== Eukaryotic translation initiation factor 3 subunit M (EIF3M) in Homo sapiens (entries 1 to 255 of 1023) ==

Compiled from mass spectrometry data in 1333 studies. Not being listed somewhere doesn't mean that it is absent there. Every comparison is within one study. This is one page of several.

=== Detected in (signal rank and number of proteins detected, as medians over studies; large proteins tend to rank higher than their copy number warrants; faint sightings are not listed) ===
• NCI-H929 cells: #190 of 8500 (1 study)
• MDA-MB-231-LM2 cells: #190 of 5600 (1 study)
• HEK293T cells (Homo sapiens with Severe acute respiratory syndrome coronavirus 2): #190 of 5200 (1 study)
• JJN-3 cells: #260 of 8400 (1 study)
• BxPC-3 cells: #210 of 3300 (3 studies, 200 to 900)
• NBL-S cells: #240 of 3900 (1 study)
• NLF cells: #240 of 3600 (1 study)
• OECM-1 cells: #340 of 6700 (1 study)
• Huh-7 Lunet cells: #220 of 2700 (1 study)
• SW1990 cells: #360 of 7000 (1 study)
• organotypic epidermis: #400 of 6700 (1 study)
• low-grade serous ovarian cancer cells: #290 of 3400 (1 study)
• HFFF-TERT fibroblasts (Homo sapiens with human cytomegalovirus): #380 of 5800 (1 study)
• MEL202 R625G-DEG cells: #460 of 7900 (1 study)
• A549 cells (Homo sapiens with Simian adenovirus Y25 with Severe acute respiratory syndrome coronavirus 2): #430 of 6400 (1 study)
• A549 cells (Homo sapiens with Human adenovirus C serotype 5): #410 of 5600 (1 study)
• glioma stem cells: #460 of 7000 (3 studies, 370 to 1700)
• HMy2.C1R cells: #500 of 7700 (1 study)
• MRC-5 cells (Homo sapiens with Simian adenovirus Y25 with Severe acute respiratory syndrome coronavirus 2): #440 of 5900 (1 study)
• naive pluripotent stem cells: #390 of 4300 (1 study)
• THP-1 cells (Homo sapiens with Semliki Forest virus): #430 of 4900 (1 study)
• LS1034 cells: #540 of 7900 (1 study)
• RPE1 cells: #380 of 3800 (4 studies, 170 to 440)
• SK-N-BE(2)-C cells: #420 of 4700 (1 study)
• A1847 cells: #410 of 4400 (1 study)
• MDA-MB-415 cells: #390 of 4000 (1 study)
• ACH-3P cells: #320 of 2600 (1 study)
• fibroblasts (Homo sapiens with human cytomegalovirus): #510 of 6600 (1 study)
• TIG-3 cells: #520 of 6700 (1 study)
• 1321N1 cells: #660 of 11000 (1 study)
• trophectoderm-like cells: #590 of 8600 (1 study)
• lymphoma cell lines: #610 of 9100 (1 study)
• Flp-In 293 cells: #560 of 7700 (1 study)
• memory T cells: #480 of 5500 (1 study)
• H4 neuroglioma cells: #390 of 3500 (1 study)
• MRC-5 cells: #460 of 4700 (2 studies, 440 to 480)
• JeKo-1 cells: #500 of 5500 (1 study)
• AC16 cells: #550 of 6500 (2 studies, 480 to 620)
• N/TERT keratinocytes: #470 of 4700 (1 study)
• GAMG cells: #580 of 7000 (2 studies, 300 to 860)
• OE33 cells: #480 of 4600 (2 studies, 380 to 580)
• naive T cells: #520 of 5400 (1 study)
• HEK293A cells: #470 of 4400 (1 study)
• LM3 cells: #520 of 5300 (1 study)
• placenta barrier model: #600 of 7000 (1 study)
• lentoid bodies: #680 of 8700 (1 study)
• PSN1 cells: #690 of 8900 (1 study)
• THP-1 macrophages (Homo sapiens with Vaccinia virus): #630 of 7200 (1 study)
• SW480 cells: #600 of 6500 (9 studies, middle half 520 to 940)
• Panc 10.05 cells: #560 of 5500 (1 study)
• UM-UC-3 cells: #490 of 4100 (2 studies, 430 to 540)
• cultured cancer cells: #690 of 8300 (1 study)
• VM-Cub-1 cells: #380 of 2400 (1 study)
• OCI-AML5 cells: #590 of 5900 (1 study)
• Ewing sarcoma xenograft tumors (Homo sapiens with Mus musculus): #580 of 5600 (1 study)
• A673 cells: #610 of 5900 (2 studies, 580 to 630)
• RT-112 cells: #400 of 2600 (1 study)
• kidney tubular epithelial cells: #770 of 9200 (1 study)
• Jurkat cells: #600 of 5600 (19 studies, middle half 440 to 840)
• bone marrow reticulocytes: #340 of 1700 (1 study)
• 293T cells: #590 of 5400 (2 studies, 460 to 720)
• bronchial epithelial cells (Homo sapiens with Severe acute respiratory syndrome-related coronavirus): #590 of 5400 (1 study)
• HAP1 cells: #680 of 7000 (12 studies, middle half 510 to 1100)
• SW620 cells: #570 of 5000 (6 studies, 230 to 760)
• QH cells: #480 of 3500 (1 study)
• EOL-1 cells: #620 of 5900 (1 study)
• OV81.2 cells: #700 of 7200 (1 study)
• urothelial tumor cells: #510 of 3700 (1 study)
• KG-1 cells: #650 of 6000 (1 study)
• U2OS cells: #590 of 5000 (19 studies, middle half 340 to 940)
• SK-MEL-239 cells: #580 of 4700 (1 study)
• A549 cells (Homo sapiens with Influenza B virus): #620 of 5300 (1 study)
• 293T cells (Homo sapiens with Severe acute respiratory syndrome coronavirus 2): #740 of 7600 (1 study)
• OVCAR-3 cells: #730 of 7300 (3 studies, 700 to 1900)
• bronchial epithelial cells (Homo sapiens with Severe acute respiratory syndrome coronavirus 2): #620 of 5400 (1 study)
• MO3.13 cells: #380 of 2000 (3 studies, 170 to 670)
• COR-L24 cells: #800 of 8500 (1 study)
• HPNE cells: #610 of 4900 (1 study)
• skeletal muscle myotubes: #510 of 3400 (2 studies, 490 to 530)
• HEK293 Flp-In cells: #800 of 8400 (1 study)
• NT2 cells: #690 of 6100 (2 studies, 500 to 880)
• LM2 cells: #760 of 7400 (1 study)
• SD-1 cells: #670 of 5700 (1 study)
• blastocyst: #680 of 5800 (1 study)
• MM6 cells: #690 of 5900 (1 study)
• Panc-1 cells: #670 of 5600 (8 studies, middle half 590 to 740)
• LS180 cells: #940 of 11000 (1 study)
• hepatic progenitor cells: #520 of 3400 (1 study)
• Ramos cells: #600 of 4500 (5 studies, 360 to 760)
• HCCLM3 cells: #690 of 5800 (1 study)
• Mono-Mac-6 cells: #700 of 6000 (1 study)
• cultured breast cell line: #760 of 6900 (1 study)
• UT-7 cells: #700 of 5900 (1 study)
• BEAS-2B cells: #650 of 5100 (2 studies, 650 to 660)
• SUM159PT cells: #690 of 5600 (6 studies, 370 to 1100)
• MV4-11 cells: #730 of 6300 (6 studies, 660 to 1200)
• adipose-derived stem cells: #510 of 3100 (1 study)
• hematopoietic stem cells: #540 of 3500 (1 study)
• PLB-985 cells: #710 of 5900 (1 study)
• BLM cells: #810 of 7700 (1 study)
• HCT116 cells: #660 of 5100 (34 studies, middle half 560 to 890)
• SK-N-BE(2) cells (Homo sapiens with Human alphaherpesvirus 3): #690 of 5600 (1 study)
• glioblastoma stem cells: #500 of 2900 (2 studies, 200 to 810)
• SK-BR-3 cells: #700 of 5600 (3 studies, 450 to 2400)
• SK-MEL-147 cells: #840 of 8000 (1 study)
• cervical squamous cell carcinoma cells: #750 of 6300 (1 study)
• SK-HEP-1 cells: #570 of 3600 (1 study)
• MelJuSo cells: #670 of 5000 (2 studies, 530 to 810)
• A431/CCKBR cells: #560 of 3500 (1 study)
• NALM-6 cells: #860 of 8100 (1 study)
• HFFF2 cells (Homo sapiens with Human betaherpesvirus 5): #780 of 6800 (1 study)
• T-REx-293 cells: #800 of 7100 (2 studies, 680 to 920)
• pelvis bone marrow: #700 of 5500 (1 study)
• induced pluripotent stem cells: #810 of 7200 (19 studies, middle half 620 to 980)
• hTERT RPE-1 cells: #810 of 7100 (3 studies, 240 to 860)
• HEK293T cells: #690 of 5300 (46 studies, middle half 550 to 1000)
• cholangiocytes: #830 of 7500 (1 study)
• intestinal epithelial cell monolayers: #710 of 5500 (1 study)
• HT-1080 cells: #680 of 5000 (5 studies, 350 to 890)
• RS4;11 cells: #740 of 5800 (1 study)
• Patu-T cells: #510 of 2800 (1 study)
• SKM-1 cells: #750 of 6000 (1 study)
• iPS cells: #560 of 3400 (5 studies, 400 to 780)
• SNU-C5 cells (Homo sapiens with Escherichia coli): #930 of 9100 (1 study)
• DLD-1 cells: #640 of 4200 (8 studies, middle half 560 to 740)
• LN-229 cells: #530 of 2900 (1 study)
• A549-ACE2 cells (Homo sapiens with Severe acute respiratory syndrome-related coronavirus): #740 of 5700 (1 study)
• pancreatic stellate cells: #640 of 4200 (1 study)
• LN-18 cells: #470 of 2300 (1 study)
• embryonic stem cells: #840 of 7200 (5 studies, 600 to 1400)
• iPSC-derived endothelial cells: #810 of 6700 (1 study)
• KG-1a cells: #760 of 6000 (1 study)
• OCI-Ly1 cells: #880 of 7900 (1 study)
• WPMY-1 cells: #550 of 3100 (1 study)
• iPSC-derived myoblasts: #750 of 5700 (1 study)
• PL-21 cells: #760 of 5700 (1 study)
• trophoblast stem cells: #720 of 5200 (2 studies, 400 to 1000)
• A375R cells: #750 of 5600 (1 study)
• dental pulp stem cells: #660 of 4400 (1 study)
• glioblastoma cells: #800 of 6400 (5 studies, 360 to 3900)
• iPSC-derived cardiomyocyte differentiation culture: #660 of 4400 (1 study)
• AML blasts: #760 of 5800 (2 studies, 670 to 860)
• A375 cells: #760 of 5800 (15 studies, middle half 590 to 820)
• KARPAS-45 cells: #580 of 3400 (1 study)
• PEER cells: #590 of 3400 (1 study)
• HL-60 cells: #680 of 4600 (6 studies, 450 to 1400)
• SNU-C5 cells: #900 of 8000 (1 study)
• SaOS-2 cells: #850 of 7000 (1 study)
• endothelial cells: #670 of 4300 (1 study)
• articular chondrocytes: #860 of 7200 (1 study)
• triple-negative breast cancer cells: #480 of 2300 (1 study)
• A-498 cells: #740 of 5300 (2 studies, 620 to 860)
• tumor pericytes: #760 of 5600 (1 study)
• A549 cells (Homo sapiens with Influenza A virus): #860 of 7100 (4 studies, 530 to 1200)
• KM12SM cells: #840 of 6700 (1 study)
• T2 cells: #700 of 4700 (1 study)
• MOLM-13 cells: #710 of 4800 (4 studies, 260 to 830)
• P12-ICHIKAWA cells: #590 of 3300 (1 study)
• iPSC-derived cardiac cells: #850 of 6800 (1 study)
• LS174T cells: #710 of 4700 (2 studies, 630 to 790)
• liver sinusoidal endothelial cells: #860 of 6800 (1 study)
• C-28/I2 cells: #640 of 3800 (1 study)
• NCI-H1650 cells: #600 of 3300 (1 study)
• HEK293 cells: #760 of 5400 (51 studies, middle half 600 to 1100)
• prostate cancer organoids: #870 of 7100 (1 study)
• MFM223 and MDA-MB-231 cells: #860 of 6900 (1 study)
• EGI-1 cells: #790 of 5800 (1 study)
• colon cancer cells: #820 of 6100 (1 study)
• mature monocyte-derived dendritic cells (Homo sapiens with human herpesvirus 1): #640 of 3800 (1 study)
• ALL-SIL cells: #600 of 3300 (1 study)
• A549 cells (Homo sapiens with Severe acute respiratory syndrome coronavirus 2): #670 of 4100 (4 studies, 370 to 1500)
• SH-SY5Y cells: #890 of 7100 (15 studies, middle half 730 to 1300)
• HFF-1 cells (Homo sapiens with Monkeypox virus): #580 of 3000 (1 study)
• CCRF-CEM cells: #640 of 3600 (1 study)
• A549-ACE2 cells: #800 of 5700 (3 studies, 550 to 830)
• GSC456 glioblastoma stem cells: #880 of 7000 (1 study)
• ChiPS4 cells: #660 of 3900 (1 study)
• enteroids: #850 of 6300 (1 study)
• SET-2 cells: #820 of 5900 (1 study)
• colorectal cancer organoids: #720 of 4600 (4 studies, 620 to 1300)
• BT40 cells: #730 of 4600 (1 study)
• mammary epithelial and breast cancer cell lines: #710 of 4300 (1 study)
• circulating osteoprogenitor cells: #580 of 2900 (1 study)
• HPB-ALL cells: #620 of 3200 (1 study)
• bladder cancer cell lines: #750 of 4900 (1 study)
• SCC61 cells: #620 of 3300 (1 study)
• Ewing sarcoma cells: #930 of 7300 (1 study)
• LGG275 astrocytoma cells: #790 of 5300 (1 study)
• CD34+ bone marrow cells: #700 of 4100 (1 study)
• MDA-MB-468 cells: #820 of 5600 (5 studies, 290 to 1000)
• IMR-32 cells: #610 of 3200 (1 study)
• DKFZ-BT40 cells: #820 of 5600 (1 study)
• HBEC3-KT cells: #740 of 4600 (1 study)
• A549-ACE2 cells (Homo sapiens with Severe acute respiratory syndrome coronavirus 2): #830 of 5700 (3 studies, 520 to 830)
• urothelial tumoroids: #680 of 3800 (1 study)
• AMO-1 cells: #800 of 5300 (1 study)
• HFF-1 cells (Homo sapiens with Human betaherpesvirus 5): #780 of 5100 (1 study)
• imBMEP-A cells: #650 of 3500 (1 study)
• H4 cells: #790 of 5100 (1 study)
• CD4+ T cells: #960 of 7700 (3 studies, 620 to 3100)
• MIA PaCa-2 cells: #790 of 5100 (13 studies, middle half 700 to 880)
• TEX cells: #910 of 6800 (1 study)
• anterior lens capsule: #820 of 5500 (1 study)
• NCI-H1568 cells: #940 of 7200 (1 study)
• SW1710 cells: #560 of 2500 (1 study)
• MDA-MB-231 cells: #730 of 4300 (38 studies, middle half 550 to 1100)
• A549-hACE2 cells (Homo sapiens with Severe acute respiratory syndrome coronavirus 2): #910 of 6700 (1 study)
• hCMEC/D3 cells: #830 of 5500 (2 studies, 730 to 920)
• neural stem cells: #1000 of 8400 (2 studies, 750 to 1300)
• NCI-H2030 cells: #840 of 5600 (2 studies, 520 to 1200)
• BJ-5ta cells: #900 of 6400 (1 study)
• vertebra bone marrow: #830 of 5400 (1 study)
• SUP-T1 cells: #590 of 2700 (2 studies, 430 to 740)
• NCI-H1975 cells: #840 of 5500 (2 studies, 800 to 880)
• NIH:OVCAR-3 cells: #800 of 4900 (1 study)
• LOUCY cells: #680 of 3600 (1 study)
• MNT-1 cells: #860 of 5800 (2 studies, 540 to 1200)
• MOLT-16 cells: #660 of 3400 (1 study)
• SeAx cells: #670 of 3500 (1 study)
• mammary xenograft tumor (Homo sapiens with Mus musculus): #1000 of 8100 (1 study)
• hTERT-BJ-5ta fibroblasts: #550 of 2300 (1 study)
• ES-2 cells: #790 of 4800 (1 study)
• LUHMES cells: #780 of 4700 (2 studies, 720 to 850)
• ACHN cells: #670 of 3400 (1 study)
• NB4 cells: #800 of 4900 (2 studies, 750 to 860)
• JHOC-5 cells: #950 of 6900 (2 studies, 890 to 1000)
• SNU-475 cells: #370 of 1000 (1 study)
• peripheral blood leukemia cells: #870 of 5600 (3 studies, 730 to 950)
• A549-hACE2 cells: #950 of 6700 (1 study)
• Huh1 cells: #880 of 5900 (2 studies, 880 to 890)
• U-87 MG cells: #830 of 5200 (4 studies, 580 to 1600)
• neural progenitor cells: #880 of 5700 (5 studies, 420 to 2000)
• lymphoblastoid cells: #700 of 3600 (2 studies, 310 to 1100)
• GP2d cells: #920 of 6200 (1 study)
• RD cells: #1000 of 7700 (2 studies, 630 to 1400)
• KM12C cells: #960 of 6800 (1 study)
• K562 cells: #900 of 5900 (23 studies, middle half 630 to 1200)
• SQ20B cells: #670 of 3200 (1 study)
• HUVEC-CS cells: #910 of 5900 (1 study)
• ME-1 cells: #900 of 5800 (1 study)
• C3A cells: #700 of 3400 (1 study)
• MM.1S cells: #890 of 5600 (8 studies, middle half 590 to 1300)
• stem cell-derived cerebral organoids: #880 of 5600 (1 study)
• HT-29 cells: #1000 of 7500 (5 studies, 570 to 4000)
• giant cell tumor of bone cells: #1000 of 7000 (1 study)
• A549 cells: #940 of 6200 (30 studies, middle half 580 to 1200)
• T47D cells: #780 of 4300 (8 studies, middle half 630 to 870)
• meibomian gland carcinoma cells: #740 of 3800 (1 study)
• SK-OV-3 cells: #840 of 4800 (3 studies, 810 to 1300)
• WaGa cells (Homo sapiens with Merkel cell polyomavirus): #780 of 4200 (1 study)
• dermal lymphatic endothelial cells: #820 of 4600 (1 study)
• C-33 A cells: #450 of 1400 (1 study)
• B-ALL cells: #520 of 1800 (1 study)
• RKO cells: #880 of 5200 (9 studies, middle half 680 to 1600)
• Flp-In T-REx 293 cells: #1100 of 8300 (1 study)